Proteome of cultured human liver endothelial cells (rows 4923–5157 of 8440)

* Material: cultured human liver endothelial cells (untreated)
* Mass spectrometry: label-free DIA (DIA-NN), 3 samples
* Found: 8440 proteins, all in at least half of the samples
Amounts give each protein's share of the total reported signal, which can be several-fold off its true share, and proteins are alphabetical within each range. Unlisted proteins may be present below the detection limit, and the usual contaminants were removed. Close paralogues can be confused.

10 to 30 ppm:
Symbol	Protein name
ABCA8	ABC-type organic anion transporter ABCA8
ABHD17B	Alpha/beta hydrolase domain-containing protein 17B
ABI3BP	Target of Nesh-SH3
ACSL5	Long-chain-fatty-acid--CoA ligase 5
AGAP3	Arf-GAP with GTPase, ANK repeat and PH domain-containing protein 3
AGTRAP	Type-1 angiotensin II receptor-associated protein
AK6	Adenylate kinase isoenzyme 6
AKAP17A	A-kinase anchor protein 17A
AKT3	RAC-gamma serine/threonine-protein kinase
ALKBH4	Alpha-ketoglutarate-dependent dioxygenase alkB homolog 4
ALKBH5	RNA demethylase ALKBH5
AMN1	Protein AMN1 homolog
ANKRD52	Serine/threonine-protein phosphatase 6 regulatory ankyrin repeat subunit C
AP4S1	AP-4 complex subunit sigma-1
AP5M1	AP-5 complex subunit mu-1
AP5Z1	AP-5 complex subunit zeta-1
APOL1	Apolipoprotein L1
ARHGEF11	Rho guanine nucleotide exchange factor 11
ARK2N	Protein ARK2N
ARRDC1	Arrestin domain-containing protein 1
ASF1A	Histone chaperone ASF1A
ASS1	Argininosuccinate synthase
ATAT1	Alpha-tubulin N-acetyltransferase 1
ATF6	Cyclic AMP-dependent transcription factor ATF-6 alpha
BOLA1	BolA-like protein 1
C1GALT1	Glycoprotein-N-acetylgalactosamine 3-beta-galactosyltransferase 1
C8orf33	UPF0488 protein C8orf33
CANT1	Soluble calcium-activated nucleotidase 1
CARD16	Caspase recruitment domain-containing protein 16
CCNA2	Cyclin-A2
CD320	CD320 antigen
CDC26	Anaphase-promoting complex subunit CDC26
CDC42EP4	Cdc42 effector protein 4
CEP170B	Centrosomal protein of 170 kDa protein B
CES2	Cocaine esterase
CHM	Rab proteins geranylgeranyltransferase component A 1
CHUK	Inhibitor of nuclear factor kappa-B kinase subunit alpha
CLEC16A	Protein CLEC16A
CLEC3B	Tetranectin
CMIP	C-Maf-inducing protein
CMTR1	Cap-specific mRNA (nucleoside-2'-O-)-methyltransferase 1
COIL	Coilin
CROCC	Rootletin
CYHR1	Cysteine and histidine-rich protein 1
DAPK1	Death-associated protein kinase 1
DBR1	Lariat debranching enzyme
DENND6A	Protein DENND6A
DGCR6L	Protein DGCR6L
DMAC2L	ATP synthase subunit s, mitochondrial
DNAAF10	Dynein axonemal assembly factor 10
DNAJC21	DnaJ homolog subfamily C member 21
DPY19L3	Protein C-mannosyl-transferase DPY19L3
DSG2	Desmoglein-2
EEF2K	Eukaryotic elongation factor 2 kinase
EFEMP2	EGF-containing fibulin-like extracellular matrix protein 2
ELF2	ETS-related transcription factor Elf-2
ELP2	Elongator complex protein 2
F8A1	40-kDa huntingtin-associated protein
FADS1	Acyl-CoA (8-3)-desaturase
FAM171A1	Protein FAM171A1
FAR2	Fatty acyl-CoA reductase 2
FASTKD5	FAST kinase domain-containing protein 5, mitochondrial
FBXO30	F-box only protein 30
FECH	Ferrochelatase, mitochondrial
FGGY	FGGY carbohydrate kinase domain-containing protein
FMOD	Fibromodulin
GALNT4	Polypeptide N-acetylgalactosaminyltransferase 4
GATB	Glutamyl-tRNA(Gln) amidotransferase subunit B, mitochondrial
GDE1	Glycerophosphodiester phosphodiesterase 1
GDPD5	Glycerophosphodiester phosphodiesterase domain-containing protein 5
GFM2	Ribosome-releasing factor 2, mitochondrial
GNE	Bifunctional UDP-N-acetylglucosamine 2-epimerase/N-acetylmannosamine kinase
GNPAT	Dihydroxyacetone phosphate acyltransferase
GTF2H3	General transcription factor IIH subunit 3
GTF3C2	General transcription factor 3C polypeptide 2
HPF1	Histone PARylation factor 1
HTRA3	Serine protease HTRA3
IFI44L	Interferon-induced protein 44-like
INPP5F	Phosphatidylinositide phosphatase SAC2
INTS8	Integrator complex subunit 8
IQSEC1	IQ motif and SEC7 domain-containing protein 1
KCMF1	E3 ubiquitin-protein ligase KCMF1
KLHL9/KLHL13	Kelch-like protein 9
LDAF1	Lipid droplet assembly factor 1
LEO1	RNA polymerase-associated protein LEO1
LLGL1	Lethal(2) giant larvae protein homolog 1
LPCAT4	Lysophospholipid acyltransferase LPCAT4
MAPK7	Mitogen-activated protein kinase 7
MAPKAPK2	MAP kinase-activated protein kinase 2
MAST4	Microtubule-associated serine/threonine-protein kinase 4
MB21D2	Nucleotidyltransferase MB21D2
MBD3	Methyl-CpG-binding domain protein 3
MCEE	Methylmalonyl-CoA epimerase, mitochondrial
MDN1	Midasin
MED1	Mediator of RNA polymerase II transcription subunit 1
MED18	Mediator of RNA polymerase II transcription subunit 18
MED29	Mediator of RNA polymerase II transcription subunit 29
METTL16	RNA N(6)-adenosine-methyltransferase METTL16
METTL3	N(6)-adenosine-methyltransferase catalytic subunit METTL3
METTL9	Protein-L-histidine N-pros-methyltransferase
MEX3D	RNA-binding protein MEX3D
MGMT	Methylated-DNA--protein-cysteine methyltransferase
MICALL2	MICAL-like protein 2
MMTAG2	Multiple myeloma tumor-associated protein 2
MORC2	ATPase MORC2
MORF4L1	Mortality factor 4-like protein 1
MPDZ	Multiple PDZ domain protein
MRFAP1	MORF4 family-associated protein 1
MRPL10	Large ribosomal subunit protein uL10m
MRTFB	Myocardin-related transcription factor B
MTM1	Myotubularin
MX1	Interferon-induced GTP-binding protein Mx1
MYO10	Unconventional myosin-X
MYO1G/MYO1D	Unconventional myosin-Ig
NAA40	N-alpha-acetyltransferase 40
NAT1	Arylamine N-acetyltransferase 1
NCS1	Neuronal calcium sensor 1
NECTIN1	Nectin-1
NFATC2	Nuclear factor of activated T-cells, cytoplasmic 2
NGDN	Neuroguidin
NHSL1	NHS-like protein 1
NLRX1	NLR family member X1
NOL3	Nucleolar protein 3
NRCAM	Neuronal cell adhesion molecule
NSUN4	5-cytosine rRNA methyltransferase NSUN4
NT5C3A	Cytosolic 5'-nucleotidase 3A
ODR4	Protein odr-4 homolog
OXR1	Oxidation resistance protein 1
PALS1	Protein PALS1
PAM	Peptidyl-glycine alpha-amidating monooxygenase
PBRM1	Protein polybromo-1
PCTP	Phosphatidylcholine transfer protein
PDPK1	3-phosphoinositide-dependent protein kinase 1
PDRG1	p53 and DNA damage-regulated protein 1
PEX13	Peroxisomal membrane protein PEX13
PHKB	Phosphorylase b kinase regulatory subunit beta
PIK3R1	Phosphatidylinositol 3-kinase regulatory subunit alpha
PLCB1	1-phosphatidylinositol 4,5-bisphosphate phosphodiesterase beta-1
PLEKHM2	Pleckstrin homology domain-containing family M member 2
PNISR	Arginine/serine-rich protein PNISR
POLD2	DNA polymerase delta subunit 2
POLR1F	DNA-directed RNA polymerase I subunit RPA43
POLR2J	DNA-directed RNA polymerase II subunit RPB11-a
POLR3A	DNA-directed RNA polymerase III subunit RPC1
POLR3C	DNA-directed RNA polymerase III subunit RPC3
PPCDC	Phosphopantothenoylcysteine decarboxylase
PPP2R1B	Serine/threonine-protein phosphatase 2A 65 kDa regulatory subunit A beta isoform
PPP3R1	Calcineurin subunit B type 1
PPP4R3A	Serine/threonine-protein phosphatase 4 regulatory subunit 3A
PRKCD	Protein kinase C delta type
PROX1	Prospero homeobox protein 1
PSMG4	Proteasome assembly chaperone 4
PUM2	Pumilio homolog 2
PXDC1	PX domain-containing protein 1
RAB22A	Ras-related protein Rab-22A
RAB2B	Ras-related protein Rab-2B
RAB31	Ras-related protein Rab-31
RAB34	Ras-related protein Rab-34
RAF1	RAF proto-oncogene serine/threonine-protein kinase
RANBP10	Ran-binding protein 10
RAPGEF2	Rap guanine nucleotide exchange factor 2
RBBP6	E3 ubiquitin-protein ligase RBBP6
RBM19	Probable RNA-binding protein 19
RBM7	RNA-binding protein 7
RFC3	Replication factor C subunit 3
RIN2	Ras and Rab interactor 2
RINT1	RAD50-interacting protein 1
RNF123	E3 ubiquitin-protein ligase RNF123
ROBO1	Roundabout homolog 1
RPF1	Ribosome production factor 1
RPP21	Ribonuclease P protein subunit p21
SBF2	Myotubularin-related protein 13
SCARB1	Scavenger receptor class B member 1
SCD	Stearoyl-CoA desaturase
SEC11C	Signal peptidase complex catalytic subunit SEC11C
SEC14L1	SEC14-like protein 1
SESN2	Sestrin-2
SESTD1	SEC14 domain and spectrin repeat-containing protein 1
SFRP1	Secreted frizzled-related protein 1
SLC12A7	Solute carrier family 12 member 7
SLFN11	Schlafen family member 11
SNX7	Sorting nexin-7
SRBD1	S1 RNA-binding domain-containing protein 1
SRCAP	Helicase SRCAP
SRFBP1	Serum response factor-binding protein 1
ST3GAL1	CMP-N-acetylneuraminate-beta-galactosamide-alpha-2,3-sialyltransferase 1
STK26	Serine/threonine-protein kinase 26
STK38L	Serine/threonine-protein kinase 38-like
STX10	Syntaxin-10
STX16	Syntaxin-16
TAB1	TGF-beta-activated kinase 1 and MAP3K7-binding protein 1
TBC1D10A	TBC1 domain family member 10A
TBCK	TBC domain-containing protein kinase-like protein
TBL1X/TBL1Y/TBL1XR1	F-box-like/WD repeat-containing protein TBL1X
TBP	TATA-box-binding protein
TERF2IP	Telomeric repeat-binding factor 2-interacting protein 1
TLE3	Transducin-like enhancer protein 3
TM2D3	TM2 domain-containing protein 3
TM6SF1	Transmembrane 6 superfamily member 1
TMEM102	Transmembrane protein 102
TMEM128	Transmembrane protein 128
TMEM63A	Mechanosensitive cation channel TMEM63A
TMEM70	Transmembrane protein 70, mitochondrial
TMPPE	Transmembrane protein with metallophosphoesterase domain
TPK1	Thiamine pyrophosphokinase 1
TRAF2	TNF receptor-associated factor 2
TRAF6	TNF receptor-associated factor 6
TRAM2	Translocating chain-associated membrane protein 2
TRIM32	E3 ubiquitin-protein ligase TRIM32
TRIM56	E3 ubiquitin-protein ligase TRIM56
TRPM4	Transient receptor potential cation channel subfamily M member 4
TRPT1	tRNA 2'-phosphotransferase 1
TSPAN18	Tetraspanin-18
TSR2	Pre-rRNA-processing protein TSR2 homolog
TTC19	Tetratricopeptide repeat protein 19, mitochondrial
TTC4	Tetratricopeptide repeat protein 4
TTC7B	Tetratricopeptide repeat protein 7B
TXNIP	Thioredoxin-interacting protein
TYMS	Thymidylate synthase
UBIAD1	UbiA prenyltransferase domain-containing protein 1
UBL7	Ubiquitin-like protein 7
ULK3	Serine/threonine-protein kinase ULK3
UTP6	U3 small nucleolar RNA-associated protein 6 homolog
VIRMA	Protein virilizer homolog
VMA22	Vacuolar ATPase assembly protein VMA22
VRK2	Serine/threonine-protein kinase VRK2
VWA8	von Willebrand factor A domain-containing protein 8
WDR13	WD repeat-containing protein 13
XIAP	E3 ubiquitin-protein ligase XIAP
YIPF6	Protein YIPF6
ZC3H4	Zinc finger CCCH domain-containing protein 4
ZFP36L1	mRNA decay activator protein ZFP36L1
ZFYVE16	Zinc finger FYVE domain-containing protein 16
ZMYM4	Zinc finger MYM-type protein 4
ZNF22	Zinc finger protein 22